Mus musculus Eif2b5 – Translation initiation factor eIF2B subunit epsilon

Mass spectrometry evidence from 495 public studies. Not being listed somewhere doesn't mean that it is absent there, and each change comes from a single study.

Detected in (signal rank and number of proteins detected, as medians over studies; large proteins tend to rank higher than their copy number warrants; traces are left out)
spermatocytes [no. 920 of 7000 (1 study)]
gastruloids [no. 790 of 5000 (1 study)]
CGR8 cells [no. 930 of 6000 (1 study)]
pancreas [no. 870 of 4800 (4 studies, 610 to 1300)]
late 1-cell embryo [no. 930 of 5200 (2 studies, 720 to 1100)]
late 2-cell embryo [no. 950 of 5200 (2 studies, 720 to 1200)]
RAW264.7 cells (Mus musculus with Streptococcus suis) [no. 700 of 2800 (1 study)]
embryo [no. 1000 of 5400 (2 studies, 810 to 1200)]
head [no. 1200 of 5800 (1 study)]
MII oocytes [no. 1200 of 5200 (2 studies, 670 to 1600)]
Paneth cells [no. 1100 of 4600 (1 study)]
Paneth cells (Mus musculus with Salmonella enterica) [no. 1100 of 4600 (1 study)]
spermatogonia [no. 1300 of 5900 (2 studies)]
back skin [no. 1000 of 3600 (1 study)]
C2C12 cells [no. 1400 of 6100 (2 studies, 1300 to 1500)]
RAW264.7 cells [no. 1300 of 5100 (4 studies, 710 to 2000)]
neocortex [no. 1300 of 5100 (1 study)]
activated B cells [no. 1600 of 7800 (2 studies, 1400 to 1800)]
LM3 cells [no. 1400 of 5800 (1 study)]
reticulocytes [no. 840 of 2000 (1 study)]
somites [no. 1600 of 7500 (1 study)]
blastocyst [no. 1300 of 4300 (4 studies, 360 to 1600)]
morula [no. 950 of 2400 (4 studies, 500 to 1100)]
Pfa1 cells [no. 1300 of 4100 (1 study)]
mammary tumor cells [no. 1000 of 2700 (1 study)]
immortalized macrophages [no. 1200 of 3400 (2 studies, 910 to 1500)]
anterior presomitic mesoderm [no. 1800 of 7500 (1 study)]
blood progenitor cells [no. 1800 of 8300 (1 study)]
embryonic stem cells [no. 1400 of 5000 (24 studies, middle half 1200 to 2000)]
Neuro-2a cells [no. 1700 of 6900 (3 studies, 1600 to 3700)]
gonadal white adipocytes [no. 1800 of 7600 (1 study)]
NCU10K cells [no. 1200 of 3600 (1 study)]
cytotoxic T cells [no. 1700 of 6600 (5 studies, 1400 to 2000)]
round spermatids [no. 1700 of 6100 (2 studies, 1400 to 1900)]
MEF cells [no. 1500 of 5100 (1 study)]
CD8+ T cells [no. 1700 of 6500 (15 studies, middle half 1600 to 2000)]
posterior presomitic mesoderm [no. 1900 of 7400 (1 study)]
activated CD4+ T cells [no. 1500 of 4600 (2 studies, 1400 to 1500)]
naive CD8+ T cells [no. 1500 of 4700 (2 studies, 1000 to 2000)]
BV-2 cells [no. 1700 of 6200 (3 studies, 1700 to 2600)]
T-cell blasts [no. 1400 of 4100 (1 study)]
activated T cells [no. 1100 of 2300 (1 study)]
MH22a cells [no. 1800 of 6300 (1 study)]
mIMCD-3 cells [no. 1600 of 5100 (2 studies, 1300 to 1900)]
neural stem cells [no. 1700 of 6000 (2 studies, 1500 to 2000)]
Ba/F3 cells [no. 1600 of 4900 (3 studies, 1200 to 1700)]
E0771 cells [no. 1800 of 6000 (1 study)]
bEnd.3 cells [no. 1700 of 5300 (2 studies, 1600 to 1800)]
cortical cultures [no. 760 of 1100 (1 study)]
oocytes [no. 1400 of 3600 (4 studies, 1200 to 2100)]
primary myoblasts [no. 1800 of 6000 (1 study)]
activated splenocytes [no. 1700 of 5000 (1 study)]
iKras PDAC cells [no. 1700 of 5100 (1 study)]
muscle satellite cells [no. 1200 of 2700 (1 study)]
NSC-34 cells [no. 1900 of 6300 (1 study)]
testis [no. 1800 of 5900 (7 studies, 940 to 2800)]
forepaw [no. 1400 of 3500 (1 study)]
Pfa1 embryonic fibroblasts [no. 1300 of 2800 (1 study)]
podocytes [no. 2100 of 7400 (1 study)]
thymus [no. 2200 of 7800 (3 studies, 1900 to 3400)]
cortical neurons (Mus musculus with West Nile virus) [no. 1700 of 4800 (1 study)]
submandibular gland [no. 1500 of 3900 (1 study)]
ileum [no. 1900 of 6100 (1 study)]
Th2 cells [no. 2100 of 7200 (2 studies, 1800 to 2500)]
pluripotent stem cells [no. 2100 of 7000 (1 study)]
retina [no. 1700 of 4600 (8 studies, middle half 1400 to 2100)]
lung adenocarcinoma cells [no. 1900 of 5500 (1 study)]
AML cells [no. 1900 of 5600 (1 study)]
N9 microglia [no. 2000 of 6300 (1 study)]
olfactory bulb [no. 1600 of 3600 (1 study)]
lymph node T cells [no. 2200 of 7000 (1 study)]
jejunum [no. 2300 of 7600 (2 studies, 1400 to 3300)]
distal colon [no. 2000 of 6000 (1 study)]
embryonic fibroblasts [no. 2100 of 6400 (21 studies, middle half 1800 to 2500)]
neuroblastoma tumor [no. 2400 of 8200 (2 studies, 1500 to 3300)]
CLU177 cells [no. 1700 of 4100 (1 study)]
spleen [no. 2400 of 7800 (8 studies, middle half 2000 to 2900)]
MutuDC cells [no. 2200 of 6400 (1 study)]
forebrain excitatory neurons [no. 1800 of 4700 (1 study)]
immortalized bone marrow-derived macrophages [no. 1900 of 5100 (3 studies, 1700 to 2500)]
embryo head [no. 2300 of 7400 (1 study)]
GT1-7 cells [no. 1700 of 3700 (1 study)]
lens [no. 1500 of 3100 (2 studies)]
mini-oocytes [no. 2100 of 6000 (1 study)]
cortical neurons [no. 2000 of 5500 (7 studies, 1100 to 4800)]
spinal cord macrophages [no. 2500 of 8400 (1 study)]
adipose tissue [no. 2200 of 6500 (1 study)]
CD4+ T cells [no. 2300 of 7100 (7 studies, 1900 to 3800)]
NIH-3T3 cells [no. 2000 of 4900 (7 studies, 1600 to 2300)]
MPC3 cells [no. 1400 of 2500 (1 study)]
pancreatic islets [no. 2200 of 5900 (5 studies, 1600 to 3200)]
muscle stem cells [no. 2300 of 6900 (1 study)]
colon [no. 2600 of 8200 (4 studies, 2100 to 3500)]
cardiac outflow tract [no. 2300 of 6200 (1 study)]
proximal colon [no. 2200 of 5900 (1 study)]
bone marrow pro/pre-B cells [no. 1900 of 4200 (1 study)]
Hoxb8 progenitor cells [no. 2000 of 4800 (1 study)]
B16 cells [no. 2200 of 5600 (1 study)]
natural killer cells [no. 2000 of 4600 (2 studies, 1900 to 2100)]
small cell lung cancer cells [no. 2300 of 5700 (1 study)]
induced regulatory T cells [no. 1800 of 3800 (1 study)]
primary hepatocytes [no. 2100 of 4900 (2 studies, 1700 to 2500)]
fibroblasts [no. 2400 of 6400 (2 studies, 2400 to 2500)]
IMG microglial cells [no. 2700 of 7700 (2 studies, 2300 to 3100)]
nucleus pulposus [no. 2000 of 4300 (1 study)]
Th17 cells [no. 2100 of 4600 (2 studies, 1600 to 2500)]
hepatoma cells [no. 2900 of 8600 (1 study)]
pre-B cells [no. 1700 of 3100 (1 study)]
Hepa 1-6 cells [no. 2400 of 6100 (2 studies, 2300 to 2600)]
BMA3.1A7 cells [no. 2300 of 5500 (1 study)]
visceral adipose tissue [no. 2500 of 6300 (2 studies, 1500 to 3500)]
liver [no. 2300 of 5300 (65 studies, middle half 2000 to 2600)]
bone marrow-derived macrophages [no. 2500 of 6300 (6 studies, 1900 to 3200)]
paw skin [no. 2600 of 6900 (2 studies, 2000 to 3200)]
reprogrammed hepatocytes [no. 2000 of 3800 (1 study)]
calvarial osteoblasts [no. 2200 of 4800 (1 study)]
B16-F10 cells [no. 2700 of 7400 (1 study)]
preCFU-E bone marrow progenitors [no. 2100 of 4400 (1 study)]
lens fiber cells [no. 1500 of 2300 (1 study)]
cortical astrocytes [no. 2600 of 6500 (1 study)]
primary neurons [no. 3100 of 9200 (1 study)]
spleen T cells [no. 1900 of 3300 (1 study)]
intestinal crypts [no. 2100 of 4100 (1 study)]
thalamus [no. 3000 of 8800 (1 study)]
cancer-associated fibroblasts [no. 2400 of 5500 (1 study)]
marginal zone B cells [no. 2300 of 4900 (1 study)]
splenic marginal zone B cells [no. 2300 of 4900 (1 study)]
gastrocnemius muscle [no. 2200 of 4700 (2 studies, 2000 to 2500)]
skeletal muscle [no. 2200 of 4600 (5 studies, 1500 to 2800)]
lineage-negative bone marrow cells [no. 2100 of 4000 (1 study)]
small intestine [no. 2700 of 6900 (1 study)]
intestinal organoids [no. 2400 of 5300 (2 studies, 2200 to 2600)]
preosteoclasts [no. 2500 of 5600 (1 study)]
B cells [no. 2700 of 6800 (2 studies, 2400 to 3100)]
ovary [no. 2800 of 6900 (2 studies, 1800 to 3800)]
sublingual gland [no. 2100 of 3900 (1 study)]
astrocytes [no. 2800 of 6800 (2 studies, 2700 to 2800)]
full-grown oocytes [no. 2100 of 3800 (2 studies, 1700 to 2400)]
aorta [no. 2100 of 4000 (2 studies, 1400 to 2800)]
Hoxb8-derived macrophages [no. 2400 of 5100 (2 studies, 2100 to 2600)]
brain endothelial cells [no. 2800 of 7200 (1 study)]
lung tumor [no. 2400 of 5000 (2 studies, 2200 to 2600)]
microglia [no. 2700 of 6500 (6 studies, 1300 to 5300)]
hippocampal neurons [no. 2900 of 7300 (2 studies, 2100 to 3700)]
embryonic cerebral cortex [no. 2600 of 6200 (2 studies, 2400 to 2900)]
ML-1 cells [no. 2800 of 7000 (1 study)]
hepatocytes [no. 2700 of 6600 (3 studies, 1700 to 3200)]
kidney medullary cells [no. 2200 of 4200 (1 study)]
AML12 cells [no. 2200 of 4100 (3 studies, 1600 to 2200)]
peritoneal macrophages [no. 2800 of 6800 (1 study)]
colon (Mus musculus with Citrobacter rodentium) [no. 2300 of 4700 (1 study)]
kidney glomerulus [no. 3200 of 8800 (1 study)]
gonadal adipose tissue [no. 2700 of 6400 (1 study)]
T cells [no. 2700 of 6100 (3 studies, 1600 to 2800)]
pancreatic epithelial cells [no. 2500 of 5400 (1 study)]
skin fibroblasts [no. 2500 of 5400 (1 study)]
pericytes [no. 2500 of 5000 (1 study)]
γδT17 cells [no. 2700 of 6100 (1 study)]
preMegE bone marrow progenitors [no. 2300 of 4200 (1 study)]
stomach [no. 3100 of 7700 (3 studies, 3000 to 3300)]
spinal cord [no. 2100 of 3500 (3 studies, 1600 to 3200)]
lung [no. 2800 of 6500 (12 studies, middle half 2400 to 3200)]
bone marrow [no. 3100 of 7600 (2 studies, 2100 to 4100)]
cultured microglia [no. 3000 of 7000 (1 study)]
diaphragm [no. 2800 of 6100 (1 study)]
J774A.1 cells [no. 2700 of 5900 (1 study)]
dorsal root ganglion [no. 3200 of 7900 (3 studies, 2700 to 3600)]
alveolar type 2 cells [no. 2200 of 3700 (1 study)]
hippocampus [no. 2800 of 5800 (17 studies, middle half 2300 to 3100)]
subcutaneous adipose tissue [no. 2900 of 6200 (2 studies, 2200 to 3500)]
kidney [no. 2800 of 5900 (16 studies, middle half 2200 to 3400)]
heart [no. 2500 of 4800 (13 studies, middle half 2400 to 3000)]
bone marrow inflammatory monocytes [no. 3000 of 6700 (1 study)]
tenocytes [no. 3000 of 6200 (1 study)]
soleus muscle [no. 2600 of 4900 (4 studies, 2400 to 3300)]
spleen B cells [no. 2900 of 5900 (2 studies, 2900 to 3000)]
C2C12 myotubes [no. 2800 of 5300 (2 studies, 1800 to 3800)]
brown adipose tissue [no. 2600 of 4700 (7 studies, 1400 to 4100)]
lung fibroblasts [no. 3200 of 7100 (1 study)]
sciatic nerve [no. 3100 of 6700 (4 studies, 1900 to 3600)]
fetal liver HSPCs [no. 2400 of 3800 (1 study)]
dentate gyrus [no. 2700 of 4700 (1 study)]
cerebral cortex [no. 3200 of 6700 (8 studies, middle half 3100 to 3300)]
nucleus accumbens [no. 2800 of 5400 (1 study)]
glomeruli [no. 3800 of 9700 (1 study)]
cerebellum [no. 3000 of 6000 (5 studies, 1700 to 3500)]
peritoneal mast cells [no. 2700 of 4700 (1 study)]
quadriceps muscle [no. 2500 of 4200 (2 studies, 2100 to 3000)]
hippocampal CA pyramidal cell layer [no. 2400 of 3800 (1 study)]
brain [no. 3100 of 6000 (26 studies, middle half 2500 to 3800)]
heart left ventricle [no. 2800 of 5000 (3 studies, 2300 to 2900)]
large intestine [no. 3400 of 7300 (1 study)]
blood myeloid cells [no. 3100 of 6000 (1 study)]
epididymal white adipose tissue [no. 3300 of 6700 (2 studies, 3200 to 3400)]
thoracic aorta [no. 3600 of 7900 (1 study)]
right ventricle [no. 2900 of 5000 (2 studies, 2700 to 3100)]
liver endothelial cells [no. 2600 of 4100 (1 study)]
corpus callosum [no. 2900 of 5100 (2 studies, 2800 to 3000)]
naive CD4+ T cells [no. 2600 of 4200 (2 studies, 2500 to 2800)]
pancreatic cancer cells [no. 3500 of 7100 (1 study)]
KPK cells [no. 2500 of 3700 (1 study)]
calvaria [no. 2800 of 4600 (1 study)]
MIN6 cells [no. 3800 of 8300 (1 study)]
glomerulus [no. 3600 of 7200 (2 studies, 3300 to 3800)]
splenic red pulp macrophages [no. 3400 of 6400 (1 study)]
LLC cells [no. 3100 of 5500 (1 study)]
cortex [no. 3500 of 6700 (1 study)]
brainstem [no. 3000 of 5000 (2 studies, 2300 to 3700)]
subcutaneous white adipose tissue [no. 3300 of 6100 (3 studies, 2900 to 3800)]
bone marrow neutrophils [no. 2800 of 4200 (1 study)]
striatum [no. 3200 of 5400 (6 studies, 1900 to 3700)]
alveolar macrophages [no. 2700 of 4000 (1 study)]
spinal cord stem cell cultures [no. 3000 of 4900 (1 study)]
prefrontal cortex [no. 3300 of 5600 (4 studies, 2800 to 3900)]
left atrium [no. 3200 of 5500 (1 study)]
hematopoietic progenitor cells [no. 3600 of 6600 (1 study)]
frontal cortex [no. 2900 of 4200 (1 study)]
liver sinusoidal endothelial cells [no. 3600 of 6500 (1 study)]
right atrium [no. 3300 of 5500 (1 study)]
intestine [no. 3900 of 7600 (3 studies, 2200 to 4500)]
forearm bone [no. 3700 of 6400 (1 study)]
retinal progenitor cells [no. 3200 of 4700 (1 study)]
left ventricle [no. 3300 of 4900 (3 studies, 2600 to 3500)]
pancreatic cancer organoids [no. 3400 of 5100 (1 study)]
pelvis [no. 3700 of 6100 (1 study)]
midbrain [no. 3400 of 5100 (1 study)]
hypothalamus [no. 4000 of 6700 (4 studies, 1800 to 4200)]
femur [no. 3900 of 6200 (1 study)]
spinal cord neural stem cells [no. 3600 of 5400 (1 study)]
kidney tubules [no. 4000 of 6600 (1 study)]
colon epithelial cells [no. 4100 of 6800 (3 studies, 1700 to 4900)]
intestinal epithelial cells [no. 4400 of 7300 (1 study)]
mast cells [no. 4300 of 6600 (1 study)]

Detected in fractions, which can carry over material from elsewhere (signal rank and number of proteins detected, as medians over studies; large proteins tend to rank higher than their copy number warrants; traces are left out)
J774 macrophages, light membranes [no. 530 of 3100 (1 study)]
bone marrow, cytoplasm [no. 1200 of 7300 (1 study)]
embryonic stem cells, cytosol [no. 840 of 3300 (1 study)]
stem cells, chromatin [no. 980 of 4300 (1 study)]
mesothelial cells, cytosol [no. 990 of 4200 (1 study)]
C2C12 cells, cytoplasm [no. 1400 of 6900 (1 study)]
small intestinal epithelial cells, cytosol [no. 1200 of 4900 (1 study)]
primary myoblasts, cytoplasm [no. 1100 of 3800 (1 study)]
hippocampus, cytosol [no. 1600 of 7800 (1 study)]
cerebral cortex, cytosol [no. 1700 of 8200 (1 study)]
MH-S cells, extracellular vesicles [no. 1200 of 4300 (1 study)]

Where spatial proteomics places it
cytosol [RAW264.7 cells]
cytoplasm [liver]

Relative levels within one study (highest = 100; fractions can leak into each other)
blastocyst 100, morula 82, 8-cell embryo 67, 4-cell embryo 56, down to late 2-cell embryo 48
BV-2 cells 100, cultured microglia 61, microglia 21
spleen 100, bone marrow 98, liver 93, brain 89, down to small intestine 48
fractions of neural stem cells: cytosol 100, whole 56, nucleus 15

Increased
LPS + IL-4 stimulation vs naive — primary B cells from mouse lymph nodes, activated in culture — 3.5x (n=3)
activated vs naive — primary B cells from mouse lymph nodes — 2.2x (n=3)
anti-CD40 (40 h) vs naive — B cells purified from lymph nodes of adult C57BL/6 mice — 1.6x (n=3)
anti-CD40 + IL-4 (40 h) vs naive — B cells purified from lymph nodes of adult C57BL/6 mice — 1.7x (n=3)
anti-IgM (40 h) vs naive — B cells purified from lymph nodes of adult C57BL/6 mice — 2.4x (n=3)
anti-IgM + anti-CD40 (40 h) vs naive — B cells purified from lymph nodes of adult C57BL/6 mice — 2.7x (n=3); this study has 2 more such comparisons
blastocyst vs full-grown oocyte — blastocysts from C57BL/6J female x PWK/PhJ male mice, cultured in vitro from 8-cell embryos vs full-grown oocytes of C57BL/6J female mice — 1.7x (n=2)
CD3/CD28 stimulation for 48 h vs not stimulated, Foxk1 knockout — CD8+ T cells from wild-type mice — 1.9x (n=4)
day 3 vs day 0 of reprogramming, wild-type — mouse embryonic fibroblasts and early iPSC colonies during reprogramming with Yamanaka factors — 1.7x (n=3)
day 3 vs day 0 of reprogramming, CYLD-deficient — mouse embryonic fibroblasts and early iPSC colonies during reprogramming with Yamanaka factors — 1.6x (n=3)
Bud23 knockout (Mck-Cre) vs Cre-negative littermate control — hearts of 26-day-old Bud23 fl/fl mice — 1.8x (n=3)
heterozygous Chchd10 mutant knock-in vs wild type — heart tissue of mice — 1.5x (n=4)
cardiac-specific Cox10 knockout vs wild type — heart of young mice — 1.3x (n=5)
Rbm20 R636Q knock-in vs wild type — NP-40 soluble fraction of left ventricles of 14-17 week old mice — 1.4x (n=6)
4F mini-oocytes (day 21) vs in vivo fully grown oocytes — oocyte-like cells (mini-oocytes) induced in culture from mouse embryonic stem cells vs fully grown oocytes collected from ovaries of mice — 1.9x (n=3)
8F mini-oocytes (day 21) vs in vivo fully grown oocytes — oocyte-like cells (mini-oocytes) induced in culture from mouse embryonic stem cells vs fully grown oocytes collected from ovaries of mice — 1.9x (n=3)
24 h activation with anti-CD3/CD28 vs resting, young mice — naive CD4+ T cells purified from spleens of mice — 2.5x (n=3)
24 h 2D culture of primary hepatocytes vs whole liver — primary hepatocytes isolated from liver of adult male C57BL/6NTac mice and 2D-cultured vs liver of adult male C57BL/6NTac mice — 2.7x (n=8)

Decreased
DSS colitis day 80 vs healthy — decellularized extracellular matrix of colon from mice — 2.8x (n=5)
CYLD-deficient vs wild-type, day 3 of reprogramming — mouse embryonic fibroblasts and early iPSC colonies during reprogramming with Yamanaka factors — 1.8x (n=3)
CYLD-deficient vs wild-type, day 4 of reprogramming — mouse embryonic fibroblasts and early iPSC colonies during reprogramming with Yamanaka factors — 2x (n=3)
day 4 neutrophils vs day 0 progenitors, control cells — neutrophils differentiated from mouse Hoxb8 cells for 4 days vs mouse Hoxb8 cell-derived progenitors, before differentiation — 4.9x (n=3)
IgE and IL-4 vs untreated — cultured primary mouse mast cells — 1.5x (n=4)
osmotic stress (sucrose 450 mosm/L, 24 h) vs control medium, both mock transfected — mouse embryonic fibroblast (MEF) cells — 1.5x (n=5)
zygotene vs leptotene spermatocytes — sorted male germ cells from mouse testis — 1.5x (n=3)

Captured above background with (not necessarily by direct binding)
10 µM sterculic acid vs vehicle, no LPS — streptavidin pull-downs of biotin-tetrazine clicked proteins from mouse DC2.4 dendritic cells — 2.1x (n=3)
10 µM sterculic acid vs vehicle, both after 100 ng/mL LPS for 24 h — streptavidin pull-downs of biotin-tetrazine clicked proteins from mouse DC2.4 dendritic cells — 2.1x (n=3)

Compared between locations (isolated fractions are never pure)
MoVes vs large EVs — extracellular vesicles from mouse 4T1 breast cancer cells — 2.3x lower (n=3)
dorsal spinal cord vs dorsal root ganglia — Mus musculus — 1.8x lower (n=6)
kidney vs liver, ZT7 — Mus musculus nuclear extract — 2.2x lower (n=3)
liver vs brain — Mus musculus — 1.6x higher (n=2)
lung vs liver, ZT7 — Mus musculus nuclear extract — 2.3x lower (n=3)
nucleus vs whole cell input — mouse neural stem cells — 3.8x lower (n=4)
nucleus vs cytosol — mouse neural stem cells — 6.5x lower (n=4)
outer nuclear layer vs photoreceptor segments, in control mice — Mus musculus — 2.8x lower (n=6)
TIS vs parental cell lysate — Mus musculus T-cell blasts — quantified only in CD4 T cells (n=3)
exosomes vs parental cell lysate — Mus musculus T-cell blasts — 6.7x lower (n=3)
TIS vs parental cell lysate — Mus musculus T-cell blasts — 3.4x lower (n=3)
exosomes vs parental cell lysate — Mus musculus T-cell blasts — 2.2x lower (n=3)

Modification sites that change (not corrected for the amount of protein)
S500 phosphorylation (Q8CHW4): HBSS starvation (1 h) vs fed DMEM, in ULK1-re-expressing cells — ULK1/ULK2 double knockout mouse embryonic fibroblasts — 1.6x higher (n=5)
S713 and/or S714 phosphorylation (Q8CHW4): ErbB2 knock-in with ERRα knockout vs wild type — hearts of 15-week-old male FVB mice — quantified only in Wild type (n=5)